**Pseudomonas aeruginosa glcC (Transcriptional regulator GlcC) [Q9HTK2]**

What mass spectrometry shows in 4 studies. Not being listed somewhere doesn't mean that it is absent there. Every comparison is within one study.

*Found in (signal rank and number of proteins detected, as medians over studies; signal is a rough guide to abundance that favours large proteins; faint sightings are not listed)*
cultured cells; rank 2700 of 3900 (3 studies, 2400 to 3000)

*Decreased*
oxaborole-resistant mutant 5 vs wild type — Pseudomonas aeruginosa cultured in LB medium to early stationary phase — 1.9x (n=4)
oxaborole-resistant mutant 10 vs wild type — Pseudomonas aeruginosa cultured in LB medium to early stationary phase — 1.7x (n=4)
oxaborole-resistant mutant 11 vs wild type — Pseudomonas aeruginosa cultured in LB medium to early stationary phase — 2.3x (n=4)
nutrient-replete growth vs 48 h nitrogen starvation — Pseudomonas aeruginosa UCBPP-PA14 cells in MOPS minimal medium — 2.8x (n=4)